# Homo sapiens RECQL, ATP-dependent DNA helicase Q1 (entries 1 to 255 of 1020)

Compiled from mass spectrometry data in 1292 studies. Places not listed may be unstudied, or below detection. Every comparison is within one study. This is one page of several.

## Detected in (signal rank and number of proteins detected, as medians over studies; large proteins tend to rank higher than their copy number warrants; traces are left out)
- articular chondrocytes | #52 of 7200 (1 study)
- EA.hy926 cells | #160 of 7900 (2 studies, 70 to 250)
- fibroblasts (Homo sapiens with Human betaherpesvirus 5) | #160 of 6900 (1 study)
- memory T cells | #180 of 5500 (1 study)
- HCCLM3 cells | #190 of 5800 (1 study)
- bladder cancer cell lines | #180 of 4900 (1 study)
- NCI-H838 cells | #150 of 3100 (1 study)
- CD4+CCR6+ T cells | #200 of 5000 (1 study)
- giant cell tumor of bone cells | #250 of 7000 (1 study)
- HLE-B3 cells | #210 of 4600 (1 study)
- SNU-C5 cells (Homo sapiens with Escherichia coli) | #300 of 9100 (1 study)
- osteoblasts | #270 of 7100 (1 study)
- naive T cells | #240 of 5400 (1 study)
- osteosarcoma cells | #280 of 7100 (1 study)
- prostate tumor orthograft (Homo sapiens with Mus musculus) | #180 of 3000 (1 study)
- SNU-C5 cells | #310 of 8000 (1 study)
- HCT-15 cells | #260 of 5400 (1 study)
- mesangial cells | #300 of 6800 (1 study)
- pleura | #270 of 5500 (1 study)
- A549 cells (Homo sapiens with Human adenovirus C serotype 5) | #280 of 5600 (1 study)
- SeAx cells | #220 of 3500 (1 study)
- cervical squamous cell carcinoma cells | #300 of 6300 (1 study)
- 2102Ep cells | #220 of 3200 (1 study)
- OCI-Ly1 cells | #340 of 7900 (1 study)
- HFFF-TERT fibroblasts (Homo sapiens with Human betaherpesvirus 5) | #330 of 7000 (2 studies, 280 to 370)
- endothelial cells | #260 of 4300 (1 study)
- HFFF-TERT fibroblasts | #340 of 6900 (2 studies, 290 to 400)
- HFFF-TERT fibroblasts (Homo sapiens with Vaccinia virus) | #350 of 6900 (2 studies, 320 to 380)
- NALM-6 cells | #380 of 8100 (1 study)
- HFFF2 cells (Homo sapiens with Human betaherpesvirus 5) | #360 of 6800 (1 study)
- A549 cells (Homo sapiens with Simian adenovirus Y25 with Severe acute respiratory syndrome coronavirus 2) | #350 of 6400 (1 study)
- A549-hACE2 cells (Homo sapiens with Severe acute respiratory syndrome coronavirus 2) | #370 of 6700 (1 study)
- NCI-H1568 cells | #380 of 7200 (1 study)
- A549-hACE2 cells | #380 of 6700 (1 study)
- AC16 cells (Homo sapiens with Severe acute respiratory syndrome coronavirus 2) | #310 of 4400 (1 study)
- pericytes | #380 of 6500 (1 study)
- synovial membrane | #400 of 7000 (1 study)
- LN-18 cells | #230 of 2300 (1 study)
- Ewing sarcoma cells | #420 of 7300 (1 study)
- MDA-MB-231-LM2 cells | #380 of 5600 (1 study)
- liver sinusoidal endothelial cells | #420 of 6800 (1 study)
- hTERT RPE-1 cells | #430 of 7100 (3 studies, 380 to 720)
- fibroblasts (Homo sapiens with Murine respirovirus) | #440 of 7300 (1 study)
- WM239A cells | #440 of 7200 (1 study)
- chronic lymphocytic leukemia cells | #320 of 3800 (3 studies, 310 to 340)
- myospheres | #260 of 2500 (1 study)
- MRC-5 cells (Homo sapiens with Simian adenovirus Y25 with Severe acute respiratory syndrome coronavirus 2) | #410 of 5900 (1 study)
- CD8+ CAR-T cells | #430 of 6400 (1 study)
- SU.86.86 cells | #480 of 7900 (1 study)
- NCI-H23 cells | #400 of 5400 (2 studies, 220 to 570)
- DKFZ-BT66 cells | #410 of 5700 (1 study)
- kidney tubular epithelial cells | #520 of 9200 (1 study)
- DKFZ-BT40 cells | #410 of 5600 (1 study)
- OKF6/TERT1 cells | #360 of 4100 (1 study)
- mammary epithelial and breast cancer cell lines | #360 of 4300 (1 study)
- UM-UC-3 cells | #360 of 4100 (2 studies, 250 to 470)
- D283 Med cells | #550 of 9600 (1 study)
- LX-2 cells | #490 of 7300 (2 studies, 440 to 540)
- 1BR3-hTERT cells | #490 of 7400 (1 study)
- A-498 cells | #420 of 5300 (2 studies, 310 to 530)
- LOUCY cells | #350 of 3600 (1 study)
- THP-1 macrophages (Homo sapiens with Vaccinia virus) | #500 of 7200 (1 study)
- HaCaT cells (Homo sapiens with Human alphaherpesvirus 1) | #450 of 5800 (1 study)
- SW1990 cells | #500 of 7000 (1 study)
- embryoid bodies | #510 of 7200 (1 study)
- BPH1 cells | #240 of 1600 (1 study)
- B cells | #330 of 2900 (3 studies, 100 to 830)
- ES-2 cells | #420 of 4800 (1 study)
- cartilage chondrocytes | #340 of 3100 (1 study)
- LS1034 cells | #550 of 7900 (1 study)
- T2 cells | #430 of 4700 (1 study)
- HBLAK cells | #310 of 2400 (1 study)
- pericytes (Homo sapiens with Human immunodeficiency virus 1 with Severe acute respiratory syndrome coronavirus 2) | #510 of 6500 (1 study)
- fibroblasts | #480 of 5700 (6 studies, 330 to 860)
- SW1710 cells | #320 of 2500 (1 study)
- RT-112 cells | #320 of 2600 (1 study)
- HPNE cells | #450 of 4900 (1 study)
- MRC-5 cells | #440 of 4700 (2 studies, 410 to 480)
- NCH82 cells | #330 of 2600 (1 study)
- AC16 cells | #520 of 6500 (2 studies, 520 to 530)
- SNU-423 cells | #530 of 6600 (1 study)
- fibroblasts (Homo sapiens with human cytomegalovirus) | #530 of 6600 (1 study)
- NCI-H660 cells | #640 of 9500 (1 study)
- ECRF24 cells | #380 of 3300 (1 study)
- HFF-1 cells (Homo sapiens with Human betaherpesvirus 5) | #470 of 5100 (1 study)
- SK-N-SH cells (Homo sapiens with Severe acute respiratory syndrome coronavirus 2) | #450 of 4600 (1 study)
- TEX cells | #540 of 6800 (1 study)
- GAMG cells | #550 of 7000 (2 studies, 320 to 780)
- GSC456 glioblastoma stem cells | #550 of 7000 (1 study)
- cultured cancer cells | #610 of 8300 (1 study)
- circulating osteoprogenitor cells | #360 of 2900 (1 study)
- thymus | #370 of 3100 (1 study)
- regulatory T cells | #380 of 3100 (1 study)
- peripheral blood leukocytes | #440 of 4100 (1 study)
- C-28/I2 cells | #430 of 3800 (1 study)
- bone marrow mesenchymal stem cells | #520 of 5500 (2 studies, 300 to 730)
- metastatic pancreatic ductal adenocarcinoma tumor | #580 of 7000 (1 study)
- lentoid bodies | #650 of 8700 (1 study)
- COR-L24 cells | #640 of 8500 (1 study)
- placenta barrier model | #590 of 7000 (1 study)
- NB4 cells | #490 of 4900 (2 studies, 400 to 580)
- peripheral blood mononuclear cells | #540 of 5900 (5 studies, 220 to 1800)
- U2OS cells | #500 of 5000 (19 studies, middle half 290 to 620)
- Merkel cell carcinoma xenograft tumor (Homo sapiens with Mus musculus) | #730 of 11000 (1 study)
- pericytes (Homo sapiens with Severe acute respiratory syndrome coronavirus 2) | #580 of 6500 (1 study)
- MOLT-4 cells | #540 of 5600 (2 studies, 530 to 540)
- CD4+ CAR-T cells | #520 of 5100 (1 study)
- ML-2 cells | #550 of 5800 (1 study)
- H1688 cells | #340 of 2200 (1 study)
- lymphoma cell lines | #700 of 9100 (1 study)
- U1 cells (Homo sapiens with Human immunodeficiency virus 1) | #590 of 6400 (1 study)
- MNT-1 cells | #560 of 5800 (2 studies, 400 to 730)
- HK-2 cells (Homo sapiens with Severe acute respiratory syndrome coronavirus 2) | #490 of 4300 (1 study)
- KYSE-270 cells | #680 of 8300 (1 study)
- urothelial tumoroids | #460 of 3800 (1 study)
- Hs 578T cells | #560 of 5600 (2 studies, 550 to 580)
- HSMM-C3 cells | #480 of 4100 (1 study)
- RKO cells | #560 of 5600 (8 studies, middle half 420 to 740)
- JJN-3 cells | #690 of 8400 (1 study)
- SK-BR-3 cells | #560 of 5600 (1 study)
- SW480 and SW620 cells | #460 of 3700 (1 study)
- PNT1A cells | #550 of 5300 (1 study)
- KMS-34 cells | #520 of 4700 (1 study)
- iPSC-derived astrocytes (Homo sapiens with JC polyomavirus) | #670 of 7600 (1 study)
- Caki-2 cells | #440 of 3300 (1 study)
- cardiac endothelial cells | #720 of 8400 (1 study)
- meibomian gland carcinoma cells | #480 of 3800 (1 study)
- low-grade serous ovarian cancer cells | #460 of 3400 (1 study)
- urothelial cells (Homo sapiens with BK polyomavirus) | #690 of 7500 (1 study)
- urothelial cells | #700 of 7500 (1 study)
- ARPE-19 cells | #650 of 6600 (2 studies, 500 to 810)
- 1321N1 cells | #840 of 11000 (1 study)
- SW620 cells | #580 of 5000 (6 studies, 340 to 1200)
- HFFF2 cells | #670 of 6700 (1 study)
- WaGa cells (Homo sapiens with Merkel cell polyomavirus) | #530 of 4200 (1 study)
- MAST109 cells | #770 of 8700 (1 study)
- urothelial tumor cells | #500 of 3700 (1 study)
- K029A cells | #670 of 6600 (1 study)
- lymphoblastoid cells | #500 of 3600 (2 studies, 430 to 570)
- KCNR cells | #780 of 8700 (1 study)
- SK-MEL-2 cells | #680 of 6600 (1 study)
- stem cell-derived cerebral organoids | #620 of 5600 (1 study)
- A375 cells | #630 of 5600 (16 studies, middle half 520 to 890)
- HFE cells | #340 of 1700 (1 study)
- cultured breast cell line | #700 of 6900 (1 study)
- midbrain organoids | #670 of 6300 (1 study)
- LNCaP-abl cells | #370 of 1900 (1 study)
- lung endothelial cells | #780 of 8500 (1 study)
- brain endothelial cells | #780 of 8500 (1 study)
- aortic endothelial cells | #670 of 6100 (2 studies, 600 to 730)
- naive B cells | #490 of 3300 (2 studies, 470 to 510)
- T cells | #530 of 3900 (6 studies, 340 to 700)
- foreskin fibroblasts | #470 of 3000 (3 studies, 270 to 1200)
- tumor pericytes | #640 of 5600 (1 study)
- KBM-7 cells | #750 of 7500 (1 study)
- H1792 cells | #460 of 2900 (1 study)
- MCF7 and T47D cells | #750 of 7400 (1 study)
- A549 cells (Homo sapiens with Influenza A virus) | #730 of 7100 (4 studies, 570 to 930)
- N/TERT keratinocytes | #600 of 4700 (1 study)
- BJ-5ta cells | #700 of 6400 (1 study)
- induced regulatory T cells | #520 of 3500 (1 study)
- A549 cells (Homo sapiens with Severe acute respiratory syndrome coronavirus 2) | #560 of 4100 (4 studies, 350 to 1600)
- activated CD4+ T cells | #510 of 3400 (1 study)
- DU145 cells | #690 of 6200 (2 studies, 500 to 880)
- dermal microvascular endothelial cells | #720 of 6700 (2 studies, 290 to 1100)
- kidney endothelial cells | #810 of 8500 (1 study)
- SW480 cells | #710 of 6500 (9 studies, middle half 440 to 740)
- ovarian clear cell carcinoma cells | #690 of 6100 (1 study)
- Mast97 cells | #830 of 8700 (1 study)
- TIG-3 cells | #730 of 6700 (1 study)
- A673 cells | #690 of 5900 (2 studies, 540 to 830)
- SEM cells | #810 of 8100 (1 study)
- HSB-2 cells | #520 of 3300 (1 study)
- liver endothelial cells | #830 of 8400 (1 study)
- ACHN cells | #530 of 3400 (1 study)
- HUVEC-CS cells | #700 of 5900 (1 study)
- internal thoracic artery endothelial cells | #500 of 3000 (1 study)
- conventional CD4+ T cells | #500 of 3000 (1 study)
- CD34+ hematopoietic stem/progenitor cells | #760 of 7000 (1 study)
- CD8+ T cell clones | #490 of 2800 (1 study)
- Ramos cells | #620 of 4500 (5 studies, 480 to 990)
- U-87 MG cells | #660 of 5200 (4 studies, 260 to 1200)
- A549 cells | #730 of 6200 (30 studies, middle half 500 to 950)
- ALL-SIL cells | #530 of 3300 (1 study)
- A431/CCKBR cells | #550 of 3500 (1 study)
- CD3+ T cells | #520 of 3100 (1 study)
- RD cells | #820 of 7700 (2 studies, 740 to 900)
- MKL-1 cells (Homo sapiens with Merkel cell polyomavirus) | #580 of 3900 (1 study)
- HFFF-TERT fibroblasts (Homo sapiens with human cytomegalovirus) | #710 of 5800 (1 study)
- SK-MEL-28 cells | #780 of 7000 (2 studies, 600 to 970)
- pancreatic stellate cells | #610 of 4200 (1 study)
- KM12SM cells | #770 of 6700 (1 study)
- retinal pigment epithelium | #800 of 7100 (1 study)
- SaOS-2 cells | #700 of 5400 (2 studies, 690 to 700)
- NB1 cells | #870 of 8300 (2 studies, 540 to 1200)
- MOLT-16 cells | #550 of 3400 (1 study)
- SUM159PT cells | #710 of 5600 (5 studies, 240 to 1000)
- 293T cells (Homo sapiens with Severe acute respiratory syndrome coronavirus 2) | #830 of 7600 (1 study)
- Burkitt lymphoma tumor | #660 of 4900 (1 study)
- H1299 cells | #820 of 7300 (3 studies, 490 to 1200)
- DAOY cells | #740 of 5900 (2 studies, 650 to 820)
- PL-21 cells | #730 of 5700 (1 study)
- melanoma | #820 of 7300 (3 studies, 210 to 1400)
- HFE145 cells | #470 of 2400 (1 study)
- iPSC-derived microglia | #670 of 4800 (4 studies, 200 to 1300)
- endothelial colony forming cells | #890 of 8300 (1 study)
- BT-549 cells | #750 of 5900 (4 studies, 400 to 1100)
- HT-1080 cells | #700 of 5000 (5 studies, 280 to 970)
- cancer cell lines | #820 of 6900 (2 studies, 620 to 1000)
- Calu-3 cells (Homo sapiens with Severe acute respiratory syndrome coronavirus 2) | #860 of 7400 (4 studies, 360 to 1200)
- umbilical cord blood | #470 of 2200 (1 study)
- colorectal cancer organoids | #790 of 6200 (3 studies, 730 to 1700)
- umbilical vein endothelial cells | #740 of 5400 (5 studies, 430 to 1200)
- JHOC-5 cells | #840 of 6900 (2 studies, 790 to 880)
- MIA PaCa-2 cells | #730 of 5200 (12 studies, middle half 460 to 920)
- SD-1 cells | #770 of 5700 (1 study)
- KARPAS-45 cells | #590 of 3400 (1 study)
- KM12 cells | #760 of 5500 (2 studies, 750 to 780)
- LM3 cells | #750 of 5300 (1 study)
- NCI-H2030 cells | #780 of 5600 (2 studies, 770 to 780)
- Flp-In 293 cells | #900 of 7700 (1 study)
- PeTa cells | #630 of 3700 (1 study)
- T24 cells | #790 of 5700 (3 studies, 240 to 920)
- astrocytes (Homo sapiens with Human immunodeficiency virus 1 with Severe acute respiratory syndrome coronavirus 2) | #780 of 5600 (1 study)
- prostate cancer cells | #950 of 8400 (2 studies, 660 to 1200)
- H4 neuroglioma cells | #610 of 3500 (1 study)
- NCI-H929 cells | #960 of 8500 (1 study)
- Ishikawa cells | #770 of 5400 (2 studies, 460 to 1100)
- luminal progenitor cells | #800 of 5800 (1 study)
- Calu-3 cells | #900 of 7400 (2 studies, 650 to 1200)
- HEK293 Flp-In cells | #960 of 8400 (1 study)
- renal proximal tubular epithelial cells | #910 of 7500 (1 study)
- iPSC-derived neural cells | #960 of 8300 (1 study)
- renal proximal tubular epithelial cells (Homo sapiens with BK polyomavirus) | #910 of 7500 (1 study)
- CD8+ T cells | #510 of 2400 (4 studies, 390 to 1100)
- astrocytes (Homo sapiens with Severe acute respiratory syndrome coronavirus 2) | #790 of 5600 (1 study)
- Hep3B2.1-7 cells | #860 of 6600 (1 study)
- IMR-32 cells | #600 of 3200 (1 study)
- A549 cells (Homo sapiens with Influenza B virus) | #780 of 5300 (1 study)
- low-grade serous ovarian carcinoma cell lines | #790 of 5500 (1 study)
- MEL202 R625G-DEG cells | #950 of 7900 (1 study)
- mammary xenograft tumor (Homo sapiens with Mus musculus) | #960 of 8100 (1 study)
- IMR-90 cells | #920 of 7500 (1 study)
- CCRF-CEM cells | #650 of 3600 (1 study)
- blood outgrowth endothelial cells | #980 of 8300 (1 study)
- iPSC-derived neuronal cells | #940 of 7600 (1 study)
- LPS141 cells | #880 of 6600 (1 study)
- bone marrow plasma cells | #830 of 5900 (1 study)
- BEAS-2B cells | #710 of 4400 (2 studies, 380 to 1000)
- MelJuSo cells | #770 of 5000 (2 studies, 510 to 1000)
- OMM2.5 cells | #630 of 3400 (1 study)
- Huh7 cells (Homo sapiens with MERS coronavirus) | #900 of 6900 (1 study)
- hCMEC/D3 cells | #810 of 5500 (2 studies, 630 to 980)
- Huh7 cells (Homo sapiens with SARS coronavirus) | #880 of 6500 (1 study)
- peripheral blood leukemia cells | #820 of 5600 (3 studies, 810 to 930)